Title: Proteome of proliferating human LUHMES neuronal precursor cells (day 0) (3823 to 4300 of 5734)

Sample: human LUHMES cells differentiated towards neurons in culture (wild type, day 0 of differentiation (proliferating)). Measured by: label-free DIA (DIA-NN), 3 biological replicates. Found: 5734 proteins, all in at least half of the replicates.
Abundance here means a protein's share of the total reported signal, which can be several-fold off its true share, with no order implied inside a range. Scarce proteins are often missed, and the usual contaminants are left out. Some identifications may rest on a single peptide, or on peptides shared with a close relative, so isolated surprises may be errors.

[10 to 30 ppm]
gene name	protein
AAMDC	Mth938 domain-containing protein
ABCC4	ATP-binding cassette sub-family C member 4
ABHD16A	Phosphatidylserine lipase ABHD16A
ACADSB	Short/branched chain specific acyl-CoA dehydrogenase, mitochondrial
ACAP2	Arf-GAP with coiled-coil, ANK repeat and PH domain-containing protein 2
ACSS1	Acetyl-coenzyme A synthetase 2-like, mitochondrial
ADGRL2	Adhesion G protein-coupled receptor L2
AFAP1	Actin filament-associated protein 1
AGO1	Protein argonaute-1
AGTPBP1	Cytosolic carboxypeptidase 1
AKAP12	A-kinase anchor protein 12
AKAP13	A-kinase anchor protein 13
AKAP17A	A-kinase anchor protein 17A
AKT2	RAC-beta serine/threonine-protein kinase
ALDH1L1	Cytosolic 10-formyltetrahydrofolate dehydrogenase
ALG2	Alpha-1,3/1,6-mannosyltransferase ALG2
ANKZF1	tRNA endonuclease ANKZF1
APP	Amyloid-beta precursor protein
ARAF	Serine/threonine-protein kinase A-Raf
ARHGEF10	Rho guanine nucleotide exchange factor 10
ARHGEF2	Rho guanine nucleotide exchange factor 2
ARID3B	AT-rich interactive domain-containing protein 3B
ARMC8	Armadillo repeat-containing protein 8
ARVCF	Splicing regulator ARVCF
ASF1B	Histone chaperone ASF1B
ASPM	Abnormal spindle-like microcephaly-associated protein
ATAD2	ATPase family AAA domain-containing protein 2
ATG13	Autophagy-related protein 13
ATM	Serine-protein kinase ATM
ATP1B1	Sodium/potassium-transporting ATPase subunit beta-1
ATP2A1	Sarcoplasmic/endoplasmic reticulum calcium ATPase 1
ATPAF2	ATP synthase mitochondrial F1 complex assembly factor 2
ATRX	Transcriptional regulator ATRX
AVEN	Cell death regulator Aven
AVL9	Late secretory pathway protein AVL9 homolog
B3GALT6	Beta-1,3-galactosyltransferase 6
BAZ2A	Bromodomain adjacent to zinc finger domain protein 2A
BICD1	Protein bicaudal D homolog 1
BLM	RecQ-like DNA helicase BLM
BLOC1S4	Biogenesis of lysosome-related organelles complex 1 subunit 4
BNIP2	BCL2/adenovirus E1B 19 kDa protein-interacting protein 2
BOD1L1	Biorientation of chromosomes in cell division protein 1-like 1
BORCS5	BLOC-1-related complex subunit 5
BRAP	BRCA1-associated protein
BRD1	Bromodomain-containing protein 1
BRMS1	Breast cancer metastasis-suppressor 1
C19orf25	UPF0449 protein C19orf25
C1D	Nuclear nucleic acid-binding protein C1D
C1orf122	Uncharacterized protein C1orf122
CALD1	Caldesmon
CAMK2G	Calcium/calmodulin-dependent protein kinase type II subunit gamma
CARMIL1	F-actin-uncapping protein LRRC16A
CASTOR2	Cytosolic arginine sensor for mTORC1 subunit 2
CD99	CD99 antigen
CDC26	Anaphase-promoting complex subunit CDC26
CDC42BPB	Serine/threonine-protein kinase MRCK beta
CDCA5	Sororin
CDK5RAP1	Mitochondrial tRNA methylthiotransferase CDK5RAP1
CECR2	Chromatin remodeling regulator CECR2
CENPB	Major centromere autoantigen B
CENPH	Centromere protein H
CENPM	Centromere protein M
CEP131	Centrosomal protein of 131 kDa
CEP41	Centrosomal protein of 41 kDa
CFAP45	Cilia- and flagella-associated protein 45
CHD8	Chromodomain-helicase-DNA-binding protein 8
CHEK2	Serine/threonine-protein kinase Chk2
CHMP6	Charged multivesicular body protein 6
CHUK	Inhibitor of nuclear factor kappa-B kinase subunit alpha
CHURC1	Protein Churchill
CLCC1	Chloride channel CLIC-like protein 1
CLN6	Ceroid-lipofuscinosis neuronal protein 6
CLTB	Clathrin light chain B
COA4	Cytochrome c oxidase assembly factor 4 homolog, mitochondrial
COG4	Conserved oligomeric Golgi complex subunit 4
COL18A1	Collagen alpha-1(XVIII) chain
COL26A1	Collagen alpha-1(XXVI) chain
COMMD8	COMM domain-containing protein 8
COQ7	NADPH-dependent 3-demethoxyubiquinone 3-hydroxylase, mitochondrial
COQ8B	Atypical kinase COQ8B, mitochondrial
CORO1A	Coronin-1A
CORO2A	Coronin-2A
CPNE8	Copine-8
CPS1	Carbamoyl-phosphate synthase [ammonia], mitochondrial
CSNK1D	Casein kinase I isoform delta
CSRP2	Cysteine and glycine-rich protein 2
CTDSPL2	CTD small phosphatase-like protein 2
CUL7	Cullin-7
CXXC1	CXXC-type zinc finger protein 1
DAB2IP	Disabled homolog 2-interacting protein
DAXX	Death domain-associated protein 6
DCAF16	DDB1- and CUL4-associated factor 16
DCP1B	mRNA-decapping enzyme 1B
DCTN5	Dynactin subunit 5
DDA1	DET1- and DDB1-associated protein 1
DEGS1	Sphingolipid delta(4)-desaturase DES1
DGCR8	Microprocessor complex subunit DGCR8
DHTKD1	2-oxoadipate dehydrogenase complex component E1
DMAC2L	ATP synthase subunit s, mitochondrial
DMXL2	DmX-like protein 2
DNAAF10	Dynein axonemal assembly factor 10
DNAJB12	DnaJ homolog subfamily B member 12
DNAJC12	DnaJ homolog subfamily C member 12
DNAJC13	DnaJ homolog subfamily C member 13
DNTTIP1	Deoxynucleotidyltransferase terminal-interacting protein 1
DSG2	Desmoglein-2
DST	Dystonin
DUS1L	tRNA-dihydrouridine(16/17) synthase [NAD(P)(+)]-like
DYM	Dymeclin
DYNC2I2	Cytoplasmic dynein 2 intermediate chain 2
ECD	Protein ecdysoneless homolog
ECT2	Protein ECT2
EDEM3	ER degradation-enhancing alpha-mannosidase-like protein 3
EIF4ENIF1	Eukaryotic translation initiation factor 4E transporter
ELMO2	Engulfment and cell motility protein 2
ELOF1	Transcription elongation factor 1 homolog
ENDOD1	Endonuclease domain-containing 1 protein
EPDR1	Mammalian ependymin-related protein 1
EPHA2	Ephrin type-A receptor 2
EPS15	Epidermal growth factor receptor substrate 15
ERAP1	Endoplasmic reticulum aminopeptidase 1
ERC1	ELKS/Rab6-interacting/CAST family member 1
ERGIC2	Endoplasmic reticulum-Golgi intermediate compartment protein 2
ETNK1	Ethanolamine kinase 1
EXOC1	Exocyst complex component 1
EXOC5	Exocyst complex component 5
EXOG	Nuclease EXOG, mitochondrial
FAM117B	Protein FAM117B
FAM210B	Protein FAM210B, mitochondrial
FAM83D	Protein FAM83D
FAM91A1	Protein FAM91A1
FASTKD5	FAST kinase domain-containing protein 5, mitochondrial
FDX1	Adrenodoxin, mitochondrial
FGD4	FYVE, RhoGEF and PH domain-containing protein 4
FLVCR1	Choline/ethanolamine transporter FLVCR1
FOXK2	Forkhead box protein K2
FOXRED2	FAD-dependent oxidoreductase domain-containing protein 2
FSAF1	40S small subunit processome assembly factor 1
FSD1	Fibronectin type III and SPRY domain-containing protein 1
FTSJ1	tRNA (cytidine(32)/guanosine(34)-2'-O)-methyltransferase
FUNDC2	FUN14 domain-containing protein 2
FYTTD1	UAP56-interacting factor
GALNT1	Polypeptide N-acetylgalactosaminyltransferase 1
GATC	Glutamyl-tRNA(Gln) amidotransferase subunit C, mitochondrial
GCAT	2-amino-3-ketobutyrate coenzyme A ligase, mitochondrial
GGA1	ADP-ribosylation factor-binding protein GGA1
GGCX	Vitamin K-dependent gamma-carboxylase
GGH	Gamma-glutamyl hydrolase
GLE1	mRNA export factor GLE1
GNE	Bifunctional UDP-N-acetylglucosamine 2-epimerase/N-acetylmannosamine kinase
GNPAT	Dihydroxyacetone phosphate acyltransferase
GOLGB1	Golgin subfamily B member 1
GOLM1	Golgi membrane protein 1
GPSM1	G-protein-signaling modulator 1
GTF2H2/GTF2H2C	General transcription factor IIH subunit 2
GTSE1	G2 and S phase-expressed protein 1
H1-0	Histone H1.0
HAUS1	HAUS augmin-like complex subunit 1
HAUS4	HAUS augmin-like complex subunit 4
HAUS5	HAUS augmin-like complex subunit 5
HDAC3	Histone deacetylase 3
HEATR6	HEAT repeat-containing protein 6
HEBP1	Heme-binding protein 1
HEMK2	Methyltransferase HEMK2
HERC4	Probable E3 ubiquitin-protein ligase HERC4
HMGCR	3-hydroxy-3-methylglutaryl-coenzyme A reductase
HMMR	Hyaluronan mediated motility receptor
HNRNPCL3/HNRNPCL1/HNRNPCL4	Heterogeneous nuclear ribonucleoprotein C-like 3
HRAS	GTPase HRas
IAH1	Isoamyl acetate-hydrolyzing esterase 1 homolog
IFT140	Intraflagellar transport protein 140 homolog
IFT25	Intraflagellar transport protein 25 homolog
IKBIP	Inhibitor of nuclear factor kappa-B kinase-interacting protein
IMPACT	Protein IMPACT
INTS15	Integrator complex subunit 15
INTS4	Integrator complex subunit 4
INTS5	Integrator complex subunit 5
INTS6	Integrator complex subunit 6
IQSEC1	IQ motif and SEC7 domain-containing protein 1
ISCA1	Iron-sulfur cluster assembly 1 homolog, mitochondrial
ISCU	Iron-sulfur cluster assembly enzyme ISCU
ISG20L2	Interferon-stimulated 20 kDa exonuclease-like 2
JUP	Junction plakoglobin
KATNAL1	Katanin p60 ATPase-containing subunit A-like 1
KBTBD6	Kelch repeat and BTB domain-containing protein 6
KCTD1	BTB/POZ domain-containing protein KCTD1
KCTD5	BTB/POZ domain-containing protein KCTD5
KDM1B	Lysine-specific histone demethylase 2
KDM5C	Lysine-specific demethylase 5C
KIAA2013	Uncharacterized protein KIAA2013
KIF16B	Kinesin-like protein KIF16B
KIF1B	Kinesin-like protein KIF1B
KIF21A	Kinesin-like protein KIF21A
KMT2D	Histone-lysine N-methyltransferase 2D
KSR1	Kinase suppressor of Ras 1
L3MBTL2	Lethal(3)malignant brain tumor-like protein 2
L3MBTL3	Lethal(3)malignant brain tumor-like protein 3
LCLAT1	Lysocardiolipin acyltransferase 1
LEMD3	Inner nuclear membrane protein Man1
LIG4	DNA ligase 4
LMAN2L	VIP36-like protein
LMF2	Lipase maturation factor 2
LONP2	Lon protease homolog 2, peroxisomal
LRCH1	Leucine-rich repeat and calponin homology domain-containing protein 1
LRRFIP2	Leucine-rich repeat flightless-interacting protein 2
LYN	Tyrosine-protein kinase Lyn
LYRM2	LYR motif-containing protein 2
MAGED1	Melanoma-associated antigen D1
MAGT1	Dolichyl-diphosphooligosaccharide--protein glycosyltransferase subunit MAGT1
MAPK10	Mitogen-activated protein kinase 10
MAPK8	Mitogen-activated protein kinase 8
MAVS	Mitochondrial antiviral-signaling protein
MCCC1	Methylcrotonoyl-CoA carboxylase subunit alpha, mitochondrial
MCM3AP	Germinal-center associated nuclear protein
MCU	Calcium uniporter protein, mitochondrial
MECR	Enoyl-[acyl-carrier-protein] reductase, mitochondrial
MED10	Mediator of RNA polymerase II transcription subunit 10
MED12	Mediator of RNA polymerase II transcription subunit 12
MED14	Mediator of RNA polymerase II transcription subunit 14
MED15	Mediator of RNA polymerase II transcription subunit 15
MED18	Mediator of RNA polymerase II transcription subunit 18
MED23	Mediator of RNA polymerase II transcription subunit 23
MEX3D	RNA-binding protein MEX3D
MICAL3	[F-actin]-monooxygenase MICAL3
MICOS13	MICOS complex subunit MIC13
MINDY3	Ubiquitin carboxyl-terminal hydrolase MINDY-3
MLLT1	Protein ENL
MNAT1	CDK-activating kinase assembly factor MAT1
MORC2	ATPase MORC2
MPI	Mannose-6-phosphate isomerase
MPP7	MAGUK p55 subfamily member 7
MRPS18C	Small ribosomal subunit protein bS18m
MT-CO1	Cytochrome c oxidase subunit 1
MT2A/MT1G/MT1X	Metallothionein-2
MTCL2	Microtubule cross-linking factor 2
MTERF3	Transcription termination factor 3, mitochondrial
MTERF4	Transcription termination factor 4, mitochondrial
MTG1	Mitochondrial ribosome-associated GTPase 1
MTMR9	Myotubularin-related protein 9
MTO1	5-taurinomethyluridine-[tRNA] synthase subunit MTO1, mitochondrial
MTRR	Methionine synthase reductase
MVB12A	Multivesicular body subunit 12A
MZT2B	Mitotic-spindle organizing protein 2B
NABP2	SOSS complex subunit B1
NBAS	NBAS subunit of NRZ tethering complex
NCAPG2	Condensin-2 complex subunit G2
NCKIPSD	NCK-interacting protein with SH3 domain
NDEL1	Nuclear distribution protein nudE-like 1
NDUFAF7	Protein arginine methyltransferase NDUFAF7, mitochondrial
NEDD1	Protein NEDD1
NEU1	Sialidase-1
NEURL4	Neuralized-like protein 4
NHEJ1	Non-homologous end-joining factor 1
NR1I3	Nuclear receptor subfamily 1 group I member 3
NR2C2AP	Nuclear receptor 2C2-associated protein
OSTF1	Osteoclast-stimulating factor 1
PACC1	Proton-activated chloride channel
PACSIN3	Protein kinase C and casein kinase substrate in neurons protein 3
PANK3	Pantothenate kinase 3
PARP4	Protein mono-ADP-ribosyltransferase PARP4
PARVA	Alpha-parvin
PDK2	[Pyruvate dehydrogenase (acetyl-transferring)] kinase isozyme 2, mitochondrial
PDK3	[Pyruvate dehydrogenase (acetyl-transferring)] kinase isozyme 3, mitochondrial
PDPK1	3-phosphoinositide-dependent protein kinase 1
PGM5	Phosphoglucomutase-like protein 5
PHACTR4	Phosphatase and actin regulator 4
PHF10	PHD finger protein 10
PHF8	Histone lysine demethylase PHF8
PHKA2	Phosphorylase b kinase regulatory subunit alpha, liver isoform
PI4K2A	Phosphatidylinositol 4-kinase type 2-alpha
PI4KA	Phosphatidylinositol 4-kinase alpha
PIK3C2A	Phosphatidylinositol 4-phosphate 3-kinase C2 domain-containing subunit alpha
PIK3C2B	Phosphatidylinositol 4-phosphate 3-kinase C2 domain-containing subunit beta
PIMREG	Protein PIMREG
PITPNC1	Cytoplasmic phosphatidylinositol transfer protein 1
PKN1	Serine/threonine-protein kinase N1
PKN3	Serine/threonine-protein kinase N3
PNMA1	Paraneoplastic antigen Ma1
PNMA8A	Paraneoplastic antigen-like protein 8A
POGLUT3	Protein O-glucosyltransferase 3
POLE2	DNA polymerase epsilon subunit 2
POLR3E	DNA-directed RNA polymerase III subunit RPC5
POLR3G	DNA-directed RNA polymerase III subunit RPC7
POLR3H	DNA-directed RNA polymerase III subunit RPC8
POLR3K	DNA-directed RNA polymerase III subunit RPC10
POM121C	Nuclear envelope pore membrane protein POM 121C
PON2	Serum paraoxonase/arylesterase 2
POU3F4	POU domain, class 3, transcription factor 4
PPHLN1	Periphilin-1
PPIP5K2	Inositol hexakisphosphate and diphosphoinositol-pentakisphosphate kinase 2
PPM1L	Protein phosphatase 1L
PPP1R2	Protein phosphatase inhibitor 2
PPP1R9B	Neurabin-2
PPP2CB	Serine/threonine-protein phosphatase 2A catalytic subunit beta isoform
PPP6R1	Serine/threonine-protein phosphatase 6 regulatory subunit 1
PPT2	Lysosomal thioesterase PPT2
PRKAA2	5'-AMP-activated protein kinase catalytic subunit alpha-2
PRKAG1	5'-AMP-activated protein kinase subunit gamma-1
PTBP3	Polypyrimidine tract-binding protein 3
PTGFRN	Prostaglandin F2 receptor negative regulator
PTPN9	Tyrosine-protein phosphatase non-receptor type 9
PTPRF	Receptor-type tyrosine-protein phosphatase F
PTRH1	Peptidyl-tRNA hydrolase
PUS7L	Pseudouridylate synthase PUS7L
PXDN	Peroxidasin homolog
PXMP2	Peroxisomal membrane protein 2
PYCR3	Pyrroline-5-carboxylate reductase 3
QRSL1	Glutamyl-tRNA(Gln) amidotransferase subunit A, mitochondrial
RAB13	Ras-related protein Rab-13
RAB39A	Ras-related protein Rab-39A
RAB3A	Ras-related protein Rab-3A
RAB5B	Ras-related protein Rab-5B
RABEP2	Rab GTPase-binding effector protein 2
RABL3	Rab-like protein 3
RAF1	RAF proto-oncogene serine/threonine-protein kinase
RALGAPB	Ral GTPase-activating protein subunit beta
RARS2	Probable arginine--tRNA ligase, mitochondrial
RASA1	Ras GTPase-activating protein 1
RBFA	Putative ribosome-binding factor A, mitochondrial
RBM15B	Putative RNA-binding protein 15B
RBM45	RNA-binding protein 45
RBMX2	RNA-binding motif protein, X-linked 2
RCE1	CAAX prenyl protease 2
RDH14	Retinol dehydrogenase 14
REXO4	RNA exonuclease 4
RP2	Protein XRP2
RPL26L1	Ribosomal protein uL24-like
RPP25	Ribonuclease P protein subunit p25
RPS6KA3	Ribosomal protein S6 kinase alpha-3
RPUSD3	Mitochondrial mRNA pseudouridine synthase RPUSD3
RRAGA	Ras-related GTP-binding protein A
RRAS2	Ras-related protein R-Ras2
RRM2B	Ribonucleoside-diphosphate reductase subunit M2 B
RRP8	Ribosomal RNA-processing protein 8
RSF1	Remodeling and spacing factor 1
RSRC2	Arginine/serine-rich coiled-coil protein 2
RTN4RL2	Reticulon-4 receptor-like 2
RUFY3	Protein RUFY3
RWDD1	RWD domain-containing protein 1
SAC3D1	SAC3 domain-containing protein 1
SAMD1	Sterile alpha motif domain-containing protein 1
SAP30	Histone deacetylase complex subunit SAP30
SBF1	Myotubularin-related protein 5
SCAF11	Protein SCAF11
SCAMP2	Secretory carrier-associated membrane protein 2
SCAP	Sterol regulatory element-binding protein cleavage-activating protein
SDR39U1	Epimerase family protein SDR39U1
SEC24D	Protein transport protein Sec24D
SELENOF	Selenoprotein F
SELENOO	Protein adenylyltransferase SelO, mitochondrial
SESN2	Sestrin-2
SETDB1	Histone-lysine N-methyltransferase SETDB1
SGPL1	Sphingosine-1-phosphate lyase 1
SINHCAF	SIN3-HDAC complex-associated factor
SIRPA	Tyrosine-protein phosphatase non-receptor type substrate 1
SIX4	Homeobox protein SIX4
SKA3	Spindle and kinetochore-associated protein 3
SKI	Ski oncogene
SLAIN2	SLAIN motif-containing protein 2
SLC25A19	Mitochondrial thiamine pyrophosphate carrier
SLC30A1	Proton-coupled zinc antiporter SLC30A1
SLC30A7	Zinc transporter 7
SLC35B2	Adenosine 3'-phospho 5'-phosphosulfate transporter 1
SLC4A8	Electroneutral sodium bicarbonate exchanger 1
SLC6A6	Sodium- and chloride-dependent taurine transporter
SMAD5	Mothers against decapentaplegic homolog 5
SMAP2	Stromal membrane-associated protein 2
SMC6	Structural maintenance of chromosomes protein 6
SMG8	Nonsense-mediated mRNA decay factor SMG8
SNRNP35	U11/U12 small nuclear ribonucleoprotein 35 kDa protein
SNTB2	Beta-2-syntrophin
SNX18	Sorting nexin-18
SNX30	Sorting nexin-30
SPATS2	Spermatogenesis-associated serine-rich protein 2
SPCS1	Signal peptidase complex subunit 1
SPECC1L	Cytospin-A
SPEN	Msx2-interacting protein
SPPL2A	Signal peptide peptidase-like 2A
SQSTM1	Sequestosome-1
SRCAP	Helicase SRCAP
SSNA1	Microtubule nucleation factor SSNA1
STARD3NL	STARD3 N-terminal-like protein
STEEP1	STING ER exit protein
STK11IP	Serine/threonine-protein kinase 11-interacting protein
STK38	Serine/threonine-protein kinase 38
STK38L	Serine/threonine-protein kinase 38-like
SUDS3	Sin3 histone deacetylase corepressor complex component SDS3
SUZ12	Polycomb protein SUZ12
SYNE2	Nesprin-2
SYNGR2	Synaptogyrin-2
SYVN1	E3 ubiquitin-protein ligase synoviolin
TAMM41	Phosphatidate cytidylyltransferase, mitochondrial
TENT4B	Terminal nucleotidyltransferase 4B
TEX264	Testis-expressed protein 264
TGS1	Trimethylguanosine synthase
TIMM10B	Mitochondrial import inner membrane translocase subunit Tim10 B
TIPIN	TIMELESS-interacting protein
TJP2	Tight junction protein 2
TMED1	Transmembrane emp24 domain-containing protein 1
TMEM201	Transmembrane protein 201
TMEM231	Transmembrane protein 231
TMEM41B	Transmembrane protein 41B
TNFRSF10B	Tumor necrosis factor receptor superfamily member 10B
TOR1A	Torsin-1A
TOR1AIP2	Torsin-1A-interacting protein 2
TP53BP2	Apoptosis-stimulating of p53 protein 2
TP53I3	Quinone oxidoreductase PIG3
TPMT	Thiopurine S-methyltransferase
TRAPPC2/TRAPPC2B	Trafficking protein particle complex subunit 2
TRAPPC6B	Trafficking protein particle complex subunit 6B
TRAPPC8	Trafficking protein particle complex subunit 8
TRIAP1	TP53-regulated inhibitor of apoptosis 1
TRIM71	E3 ubiquitin-protein ligase TRIM71
TRIO	Triple functional domain protein
TRIP6	Thyroid receptor-interacting protein 6
TRPC5	Short transient receptor potential channel 5
TRPM6	Transient receptor potential cation channel subfamily M member 6
TRUB2	Pseudouridylate synthase TRUB2, mitochondrial
TSC2	Tuberin
TSPAN6	Tetraspanin-6
TTC28	Tetratricopeptide repeat protein 28
TTI2	TELO2-interacting protein 2
TXNDC15	Thioredoxin domain-containing protein 15
UAP1L1	UDP-N-acetylhexosamine pyrophosphorylase-like protein 1
UBE2J1	Ubiquitin-conjugating enzyme E2 J1
UBE2L6	Ubiquitin/ISG15-conjugating enzyme E2 L6
UBE2Z	Ubiquitin-conjugating enzyme E2 Z
UBL7	Ubiquitin-like protein 7
UBXN2A	UBX domain-containing protein 2A
UBXN6	UBX domain-containing protein 6
UCKL1	Uridine-cytidine kinase-like 1
UFSP2	Ufm1-specific protease 2
UNC119	Protein unc-119 homolog A
URI1	Unconventional prefoldin RPB5 interactor 1
USP28	Ubiquitin carboxyl-terminal hydrolase 28
USP36	Ubiquitin carboxyl-terminal hydrolase 36
USP46	Ubiquitin carboxyl-terminal hydrolase 46
USP8	Ubiquitin carboxyl-terminal hydrolase 8
UTP11	Probable U3 small nucleolar RNA-associated protein 11
VAMP3	Vesicle-associated membrane protein 3
VARS2	Valine--tRNA ligase, mitochondrial
VCPIP1	Deubiquitinating protein VCPIP1
VIPAS39	Spermatogenesis-defective protein 39 homolog
VMP1	Vacuole membrane protein 1
VPS11	Vacuolar protein sorting-associated protein 11 homolog
VPS13A	Intermembrane lipid transfer protein VPS13A
VPS35L	VPS35 endosomal protein-sorting factor-like
VPS39	Vam6/Vps39-like protein
VPS50	Syndetin
WAC	WW domain-containing adapter protein with coiled-coil
WASHC2A	WASH complex subunit 2A
WASHC4	WASH complex subunit 4
WDCP	WD repeat and coiled-coil-containing protein
WDR54	WD repeat-containing protein 54
WDR73	Integrator complex assembly factor WDR73
WDR91	WD repeat-containing protein 91
XIAP	E3 ubiquitin-protein ligase XIAP
XRCC4	DNA repair protein XRCC4
YAP1	Transcriptional coactivator YAP1
YIPF4	Protein YIPF4
YIPF5	Protein YIPF5
YTHDF1	YTH domain-containing family protein 1
ZBTB10	Zinc finger and BTB domain-containing protein 10
ZC3H13	Zinc finger CCCH domain-containing protein 13
ZC3H18	Zinc finger CCCH domain-containing protein 18
ZC3H8	Zinc finger CCCH domain-containing protein 8
ZC3HAV1	Zinc finger CCCH-type antiviral protein 1
ZCCHC10	Zinc finger CCHC domain-containing protein 10
ZCCHC8	Zinc finger CCHC domain-containing protein 8
ZCCHC9	Zinc finger CCHC domain-containing protein 9
ZFP91	E3 ubiquitin-protein ligase ZFP91
ZIC2	Zinc finger protein ZIC 2
ZKSCAN1	Zinc finger protein with KRAB and SCAN domains 1
ZMYM3	Zinc finger MYM-type protein 3
ZMYM4	Zinc finger MYM-type protein 4
ZNF219	Zinc finger protein 219
ZNF280C	Zinc finger protein 280C
ZNF330	Zinc finger protein 330